**QCR8 Cytochrome b-c1 complex subunit 8, mitochondrial, Saccharomyces cerevisiae**

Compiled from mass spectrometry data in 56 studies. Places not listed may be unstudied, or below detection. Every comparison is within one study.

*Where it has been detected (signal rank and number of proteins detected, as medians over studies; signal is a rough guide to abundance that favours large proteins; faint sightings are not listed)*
* colonies; no. 820 of 2500 (1 study)
* meiotic cells; no. 1000 of 2600 (1 study)
* cultured cells; no. 1300 of 3500 (42 studies, middle half 740 to 2000)

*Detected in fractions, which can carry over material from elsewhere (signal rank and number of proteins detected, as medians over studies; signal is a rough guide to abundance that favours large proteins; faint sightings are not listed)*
* cultured cells, mitochondria; no. 170 of 2600 (5 studies, 92 to 310)
* cultured cells, nucleus; no. 220 of 3300 (1 study)
* cultured cells, 1,000 g pellet; no. 480 of 3900 (1 study)
* cultured cells, 3,000 g pellet; no. 510 of 3900 (1 study)
* cultured cells, soluble fraction; no. 380 of 1800 (1 study)
* cultured cells, 6,000 g pellet; no. 880 of 4000 (1 study)

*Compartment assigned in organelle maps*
* mitochondrion; yeast cells

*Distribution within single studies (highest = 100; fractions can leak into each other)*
* fractions of cultured cells: carbonate-washed membranes 100, ER membranes, Rtn1 immunoisolation 69, crude membranes 40, whole 23
* fractions of cultured cells: 1,000 g pellet 100, 3,000 g pellet 95, 6,000 g pellet 43, 12,000 g pellet 1

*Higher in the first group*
* nitrogen limitation (C/N 30) vs carbon limitation — Saccharomyces cerevisiae chemostat cultures at dilution rate 0.2 per hour — 1.9× (n=2)
* nitrogen limitation (C/N 50) vs carbon limitation — Saccharomyces cerevisiae chemostat cultures at dilution rate 0.2 per hour — 2.3× (n=2)
* 2 h glycerol at 37°C vs glucose, wild type — Saccharomyces cerevisiae BY4741 cells — 2.1× (n=4)

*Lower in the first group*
* desiccated and rehydrated soluble fraction vs total lysate — clarified lysate of Saccharomyces cerevisiae BY4742 cells from log-phase culture — quantified only in total lysate (n=3)
* 8 mM DTT (2 h) vs untreated — whole-cell homogenate of Saccharomyces cerevisiae (strain SSY122) cells grown in SCD medium — 2.1× (n=3)

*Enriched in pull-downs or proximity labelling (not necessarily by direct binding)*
* Mic60-PA pull-down vs untagged wild-type control — Protein A affinity purifications from Saccharomyces cerevisiae mitochondria — 4.6× (n=4)
* intermembrane space APEX vs no APEX, wild type — streptavidin pull-downs of biotinylated proteins from isolated mitochondria of Saccharomyces cerevisiae — 6.8× (n=4)
* Aim11-HA pull-down vs empty vector — anti-HA immunoprecipitates from isolated mitochondria of Saccharomyces cerevisiae — quantified only in Aim11-HA (n=2)